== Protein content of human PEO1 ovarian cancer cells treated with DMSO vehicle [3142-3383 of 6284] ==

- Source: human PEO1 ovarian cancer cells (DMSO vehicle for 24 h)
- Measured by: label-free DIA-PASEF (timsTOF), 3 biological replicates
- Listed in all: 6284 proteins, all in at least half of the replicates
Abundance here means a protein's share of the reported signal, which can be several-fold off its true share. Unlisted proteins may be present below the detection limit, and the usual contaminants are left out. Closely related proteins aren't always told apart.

3142. UXS1 (UDP-glucuronic acid decarboxylase 1): 44 ppm
3143. PSMD5 (26S proteasome non-ATPase regulatory subunit 5): 44 ppm
3144. RBMS1 (RNA-binding motif, single-stranded-interacting protein 1): 44 ppm
3145. BCL2L13 (Bcl-2-like protein 13): 44 ppm
3146. NDUFAF6 (NADH dehydrogenase (ubiquinone) complex I, assembly factor 6): 44 ppm
3147. TMEM161B (Transmembrane protein 161B): 44 ppm
3148. PBXIP1 (Pre-B-cell leukemia transcription factor-interacting protein 1): 44 ppm
3149. RNF149 (E3 ubiquitin-protein ligase RNF149): 44 ppm
3150. UFC1 (Ubiquitin-fold modifier-conjugating enzyme 1): 44 ppm
3151. PACSIN3 (Protein kinase C and casein kinase substrate in neurons protein 3): 44 ppm
3152. DGLUCY (D-glutamate cyclase, mitochondrial): 44 ppm
3153. DNAH6 (Dynein axonemal heavy chain 6): 44 ppm
3154. CARS1 (Cysteine--tRNA ligase, cytoplasmic): 44 ppm
3155. FRG1 (Protein FRG1): 44 ppm
3156. TMEM147 (BOS complex subunit TMEM147): 44 ppm
3157. ZNF148 (Zinc finger protein 148): 43 ppm
3158. ZNF346 (Zinc finger protein 346): 43 ppm
3159. VTI1B (Vesicle transport through interaction with t-SNAREs homolog 1B): 43 ppm
3160. MCRS1 (Microspherule protein 1): 43 ppm
3161. LPCAT3 (Lysophospholipid acyltransferase 5): 43 ppm
3162. LONP2 (Lon protease homolog 2, peroxisomal): 43 ppm
3163. AP1B1 (AP-1 complex subunit beta-1): 43 ppm
3164. SCO1 (Protein SCO1 homolog, mitochondrial): 43 ppm
3165. OSBPL9 (Oxysterol-binding protein-related protein 9): 43 ppm
3166. TMEM237 (Transmembrane protein 237): 43 ppm
3167. HOXC10 (Homeobox protein Hox-C10): 43 ppm
3168. GNAQ (Guanine nucleotide-binding protein G(q) subunit alpha): 43 ppm
3169. RANBP6 (Ran-binding protein 6): 43 ppm
3170. RAD23A (UV excision repair protein RAD23 homolog A): 43 ppm
3171. TOR3A (Torsin-3A): 43 ppm
3172. PRNP (Major prion protein): 43 ppm
3173. UBE2M (NEDD8-conjugating enzyme Ubc12): 43 ppm
3174. PVR (Poliovirus receptor): 43 ppm
3175. NRK (Nik-related protein kinase): 43 ppm
3176. STRBP (Spermatid perinuclear RNA-binding protein): 43 ppm
3177. C1D (Nuclear nucleic acid-binding protein C1D): 43 ppm
3178. OSTF1 (Osteoclast-stimulating factor 1): 43 ppm
3179. CTPS1 (CTP synthase 1): 43 ppm
3180. ACO1 (Cytoplasmic aconitate hydratase): 43 ppm
3181. HECTD1 (E3 ubiquitin-protein ligase HECTD1): 43 ppm
3182. C1orf174 (UPF0688 protein C1orf174): 43 ppm
3183. MYL9 (Myosin regulatory light polypeptide 9): 43 ppm
3184. SLC12A4 (Solute carrier family 12 member 4): 43 ppm
3185. CTSL (Procathepsin L): 43 ppm
3186. SPR (Sepiapterin reductase): 43 ppm
3187. CCDC59 (Thyroid transcription factor 1-associated protein 26): 43 ppm
3188. TTLL12 (Tubulin--tyrosine ligase-like protein 12): 43 ppm
3189. SART3 (Spliceosome associated factor 3, U4/U6 recycling protein): 43 ppm
3190. ATXN2L (Ataxin-2-like protein): 43 ppm
3191. STX16 (Syntaxin-16): 43 ppm
3192. ADGRE5 (Adhesion G protein-coupled receptor E5): 43 ppm
3193. LRP10 (Low-density lipoprotein receptor-related protein 10): 43 ppm
3194. SLC35A3 (UDP-N-acetylglucosamine transporter): 43 ppm
3195. AP3M1 (AP-3 complex subunit mu-1): 43 ppm
3196. NUDT9 (ADP-ribose pyrophosphatase, mitochondrial): 43 ppm
3197. SLC35E1 (Solute carrier family 35 member E1): 43 ppm
3198. CLSTN1 (Calsyntenin-1): 43 ppm
3199. CCS (Copper chaperone for superoxide dismutase): 43 ppm
3200. ARPP19 (cAMP-regulated phosphoprotein 19): 43 ppm
3201. HIP1R (Huntingtin-interacting protein 1-related protein): 43 ppm
3202. AASDHPPT (L-aminoadipate-semialdehyde dehydrogenase-phosphopantetheinyl transferase): 43 ppm
3203. VPS13A (Intermembrane lipid transfer protein VPS13A): 43 ppm
3204. TUBG1 (Tubulin gamma-1 chain): 43 ppm
3205. C9orf78 (Splicing factor C9orf78): 43 ppm
3206. NUP58 (Nucleoporin p58/p45): 43 ppm
3207. DIS3 (Exosome complex exonuclease RRP44): 42 ppm
3208. DHX33 (ATP-dependent RNA helicase DHX33): 42 ppm
3209. RBM45 (RNA-binding protein 45): 42 ppm
3210. MTHFS (5-formyltetrahydrofolate cyclo-ligase): 42 ppm
3211. UTP25 (U3 small nucleolar RNA-associated protein 25 homolog): 42 ppm
3212. NOL12 (Nucleolar protein 12): 42 ppm
3213. PUS1 (Pseudouridylate synthase 1 homolog): 42 ppm
3214. LIMS1 (LIM and senescent cell antigen-like-containing domain protein 1): 42 ppm
3215. ITFG1 (T-cell immunomodulatory protein): 42 ppm
3216. PYM1 (Partner of Y14 and mago): 42 ppm
3217. VPS25 (Vacuolar protein-sorting-associated protein 25): 42 ppm
3218. TSN (Translin): 42 ppm
3219. PCNP (PEST proteolytic signal-containing nuclear protein): 42 ppm
3220. GPATCH8 (G patch domain-containing protein 8): 42 ppm
3221. SORT1 (Sortilin): 42 ppm
3222. IL1RAP (Interleukin-1 receptor accessory protein): 42 ppm
3223. TEFM (Transcription elongation factor, mitochondrial): 42 ppm
3224. NKTR (NK-tumor recognition protein): 42 ppm
3225. PPIL4 (Peptidyl-prolyl cis-trans isomerase-like 4): 42 ppm
3226. SH3BGRL3 (SH3 domain-binding glutamic acid-rich-like protein 3): 42 ppm
3227. TFAP2A (Transcription factor AP-2-alpha): 42 ppm
3228. RNF11 (RING finger protein 11): 42 ppm
3229. INTS8 (Integrator complex subunit 8): 42 ppm
3230. BRD7 (Bromodomain-containing protein 7): 42 ppm
3231. BNIP1 (Vesicle transport protein SEC20): 42 ppm
3232. TTC9C (Tetratricopeptide repeat protein 9C): 42 ppm
3233. ZFP62 (Zinc finger protein 62 homolog): 42 ppm
3234. FLAD1 (FAD synthase): 42 ppm
3235. IP6K1 (Inositol hexakisphosphate kinase 1): 42 ppm
3236. RAB43 (Ras-related protein Rab-43): 42 ppm
3237. GRK6 (G protein-coupled receptor kinase 6): 42 ppm
3238. ISOC1 (Isochorismatase domain-containing protein 1): 42 ppm
3239. NDUFA11 (NADH dehydrogenase [ubiquinone] 1 alpha subcomplex subunit 11): 42 ppm
3240. FUT11 (GDP-fucose protein O-fucosyltransferase 4): 42 ppm
3241. MRPL32 (Large ribosomal subunit protein bL32m): 42 ppm
3242. OSBPL3 (Oxysterol-binding protein-related protein 3): 42 ppm
3243. ATXN7L3 (Ataxin-7-like protein 3): 42 ppm
3244. SDHD (Succinate dehydrogenase [ubiquinone] cytochrome b small subunit, mitochondrial): 42 ppm
3245. NMD3 (60S ribosomal export protein NMD3): 42 ppm
3246. PIGU (GPI-anchor transamidase component PIGU): 42 ppm
3247. GBF1 (Golgi-specific brefeldin A-resistance guanine nucleotide exchange factor 1): 42 ppm
3248. GRWD1 (Glutamate-rich WD repeat-containing protein 1): 42 ppm
3249. PLBD2 (Putative phospholipase B-like 2): 42 ppm
3250. DSN1 (Kinetochore-associated protein DSN1 homolog): 42 ppm
3251. NPR1 (Atrial natriuretic peptide receptor 1): 41 ppm, seen in 2 of 3
3252. GALNT1 (Polypeptide N-acetylgalactosaminyltransferase 1): 41 ppm
3253. CTBP1 (C-terminal-binding protein 1): 41 ppm
3254. TFIP11 (Tuftelin-interacting protein 11): 41 ppm
3255. GMPPB (Mannose-1-phosphate guanylyltransferase catalytic subunit beta): 41 ppm
3256. NCAPH (Condensin complex subunit 2): 41 ppm
3257. ATF7IP (Activating transcription factor 7-interacting protein 1): 41 ppm, seen in 2 of 3
3258. CHCHD6 (MICOS complex subunit MIC25): 41 ppm
3259. ARL2 (ADP-ribosylation factor-like protein 2): 41 ppm
3260. TMEM120A (Transmembrane protein 120A): 41 ppm
3261. CDC23 (Cell division cycle protein 23 homolog): 41 ppm
3262. MED15 (Mediator of RNA polymerase II transcription subunit 15): 41 ppm
3263. PTPRK (Receptor-type tyrosine-protein phosphatase kappa): 41 ppm
3264. NT5C (5'(3')-deoxyribonucleotidase, cytosolic type): 41 ppm
3265. SPEN (Msx2-interacting protein): 41 ppm
3266. CSNK2A2 (Casein kinase II subunit alpha'): 41 ppm
3267. PTPN2 (Tyrosine-protein phosphatase non-receptor type 2): 41 ppm
3268. ITGB2 (Integrin beta-2): 41 ppm
3269. PITPNB (Phosphatidylinositol transfer protein beta isoform): 41 ppm
3270. FAM241B (Protein FAM241B): 41 ppm
3271. USP28 (Ubiquitin carboxyl-terminal hydrolase 28): 41 ppm
3272. NUP214 (Nuclear pore complex protein Nup214): 41 ppm
3273. UBE2G2 (Ubiquitin-conjugating enzyme E2 G2): 41 ppm
3274. THOC1 (THO complex subunit 1): 41 ppm
3275. PPP3CA (Protein phosphatase 3 catalytic subunit alpha): 41 ppm
3276. RAB12 (Ras-related protein Rab-12): 41 ppm
3277. GCLM (Glutamate--cysteine ligase regulatory subunit): 41 ppm
3278. ADRM1 (Proteasomal ubiquitin receptor ADRM1): 41 ppm
3279. SDCBP (Syntenin-1): 41 ppm
3280. FOSL1 (Fos-related antigen 1): 41 ppm
3281. PTPRG (Receptor-type tyrosine-protein phosphatase gamma): 41 ppm
3282. PIEZO1 (Piezo-type mechanosensitive ion channel component 1): 41 ppm
3283. GPR108 (Protein GPR108): 41 ppm
3284. ABCD1 (ATP-binding cassette sub-family D member 1): 41 ppm
3285. TMED1 (Transmembrane emp24 domain-containing protein 1): 41 ppm
3286. SLC30A7 (Zinc transporter 7): 41 ppm
3287. IGSF3 (Immunoglobulin superfamily member 3): 41 ppm
3288. VTI1A (Vesicle transport through interaction with t-SNAREs homolog 1A): 41 ppm
3289. TUT4 (Terminal uridylyltransferase 4): 41 ppm
3290. FADS1 (Acyl-CoA (8-3)-desaturase): 41 ppm
3291. FKBP1A (Peptidyl-prolyl cis-trans isomerase FKBP1A): 41 ppm
3292. RNH1 (Ribonuclease inhibitor): 41 ppm
3293. MEN1 (Menin): 41 ppm
3294. FRRS1 (Ferric-chelate reductase 1): 41 ppm
3295. CNTN1 (Contactin-1): 41 ppm
3296. TRIT1 (tRNA dimethylallyltransferase): 41 ppm
3297. KIDINS220 (Kinase D-interacting substrate of 220 kDa): 41 ppm
3298. MBD1 (Methyl-CpG-binding domain protein 1): 41 ppm
3299. ANO6 (Anoctamin-6): 41 ppm
3300. NGRN (Neugrin): 41 ppm
3301. SVIL (Supervillin): 41 ppm
3302. CCDC50 (Coiled-coil domain-containing protein 50): 41 ppm
3303. SFXN4 (Sideroflexin-4): 41 ppm
3304. GNL3L (Guanine nucleotide-binding protein-like 3-like protein): 41 ppm
3305. XPNPEP3 (Xaa-Pro aminopeptidase 3): 41 ppm
3306. MAN1A1 (Mannosyl-oligosaccharide 1,2-alpha-mannosidase IA): 41 ppm
3307. TBCD (Tubulin-specific chaperone D): 41 ppm
3308. CTDNEP1 (CTD nuclear envelope phosphatase 1): 41 ppm
3309. NUP88 (Nuclear pore complex protein Nup88): 41 ppm
3310. GON4L (GON-4-like protein): 40 ppm
3311. AP3B1 (AP-3 complex subunit beta-1): 40 ppm
3312. EVI5 (Ecotropic viral integration site 5 protein homolog): 40 ppm
3313. EPPK1 (Epiplakin): 40 ppm
3314. EIF3K (Eukaryotic translation initiation factor 3 subunit K): 40 ppm
3315. MSMO1 (Methylsterol monooxygenase 1): 40 ppm
3316. ME1 (NADP-dependent malic enzyme): 40 ppm
3317. TWF2 (Twinfilin-2): 40 ppm
3318. ARFGEF1 (Brefeldin A-inhibited guanine nucleotide-exchange protein 1): 40 ppm
3319. IPO7 (Importin-7): 40 ppm
3320. STRN4 (Striatin-4): 40 ppm
3321. PPP2R1B (Serine/threonine-protein phosphatase 2A 65 kDa regulatory subunit A beta isoform): 40 ppm
3322. MRPL21 (Large ribosomal subunit protein bL21m): 40 ppm
3323. CENPC (Centromere protein C): 40 ppm
3324. SELENOF (Selenoprotein F): 40 ppm
3325. UBE2K (Ubiquitin-conjugating enzyme E2 K): 40 ppm
3326. FAM20C (Extracellular serine/threonine protein kinase FAM20C): 40 ppm
3327. NHLRC2 (NHL repeat-containing protein 2): 40 ppm
3328. RRM2 (Ribonucleoside-diphosphate reductase subunit M2): 40 ppm
3329. TRIO (Triple functional domain protein): 40 ppm
3330. KIF1B (Kinesin-like protein KIF1B): 40 ppm
3331. AGO2 (Protein argonaute-2): 40 ppm
3332. CHD3 (Chromodomain-helicase-DNA-binding protein 3): 40 ppm
3333. PGLS (6-phosphogluconolactonase): 40 ppm
3334. UBE2V2 (Ubiquitin-conjugating enzyme E2 variant 2): 40 ppm
3335. SERPINB5 (Serpin B5): 40 ppm
3336. SMAP1 (Stromal membrane-associated protein 1): 40 ppm
3337. CRIP2 (Cysteine-rich protein 2): 40 ppm
3338. UBE2R2 (Ubiquitin-conjugating enzyme E2 R2): 40 ppm, seen in 2 of 3
3339. NCAPG (Condensin complex subunit 3): 40 ppm
3340. EHMT1 (Histone-lysine N-methyltransferase EHMT1): 40 ppm
3341. MAP1S (Microtubule-associated protein 1S): 40 ppm
3342. GNPNAT1 (Glucosamine 6-phosphate N-acetyltransferase): 40 ppm
3343. NOA1 (Nitric oxide-associated protein 1): 40 ppm
3344. GTF3C4 (General transcription factor 3C polypeptide 4): 40 ppm
3345. CTSA (Lysosomal protective protein): 40 ppm
3346. TSNAX (Translin-associated protein X): 40 ppm
3347. UNC93B1 (Protein unc-93 homolog B1): 40 ppm
3348. EXT2 (Exostosin-2): 40 ppm
3349. SCAF8 (SR-related and CTD-associated factor 8): 40 ppm
3350. UPF2 (Regulator of nonsense transcripts 2): 40 ppm
3351. UACA (Uveal autoantigen with coiled-coil domains and ankyrin repeats): 39 ppm
3352. YBEY (Endoribonuclease YbeY): 39 ppm
3353. TRIM4 (E3 ubiquitin-protein ligase TRIM4): 39 ppm
3354. SLK (STE20-like serine/threonine-protein kinase): 39 ppm
3355. TIMP1 (Metalloproteinase inhibitor 1): 39 ppm
3356. GCC2 (GRIP and coiled-coil domain-containing protein 2): 39 ppm
3357. EIF2B4 (Translation initiation factor eIF2B subunit delta): 39 ppm
3358. TCF20 (Transcription factor 20): 39 ppm
3359. ENSA (Alpha-endosulfine): 39 ppm
3360. SNX9 (Sorting nexin-9): 39 ppm
3361. UQCC1 (Ubiquinol-cytochrome c reductase complex assembly factor 1): 39 ppm
3362. EXOSC6 (Exosome complex component MTR3): 39 ppm
3363. COG1 (Conserved oligomeric Golgi complex subunit 1): 39 ppm
3364. JAK2 (Tyrosine-protein kinase JAK2): 39 ppm
3365. FAM174B (Membrane protein FAM174B): 39 ppm
3366. MPV17 (Mitochondrial inner membrane protein Mpv17): 39 ppm
3367. CC2D1A (Coiled-coil and C2 domain-containing protein 1A): 39 ppm
3368. KYAT3 (Kynurenine--oxoglutarate transaminase 3): 39 ppm
3369. MCUR1 (Mitochondrial calcium uniporter regulator 1): 39 ppm
3370. OGA (Protein O-GlcNAcase): 39 ppm
3371. BEND3 (BEN domain-containing protein 3): 39 ppm
3372. NDUFA12 (NADH dehydrogenase [ubiquinone] 1 alpha subcomplex subunit 12): 39 ppm
3373. HLTF (Helicase-like transcription factor): 39 ppm
3374. CHPF2 (Chondroitin sulfate glucuronyltransferase): 39 ppm
3375. CYBC1 (Cytochrome b-245 chaperone 1): 39 ppm
3376. UBE3C (Ubiquitin-protein ligase E3C): 39 ppm
3377. MEPCE (7SK snRNA methylphosphate capping enzyme): 39 ppm
3378. RHOF (Rho-related GTP-binding protein RhoF): 39 ppm
3379. MNT (Max-binding protein MNT): 39 ppm
3380. RPAP3 (RNA polymerase II-associated protein 3): 39 ppm
3381. CDH3 (Cadherin-3): 39 ppm
3382. MPST (3-mercaptopyruvate sulfurtransferase): 39 ppm
3383. CPS1 (Carbamoyl-phosphate synthase [ammonia], mitochondrial): 39 ppm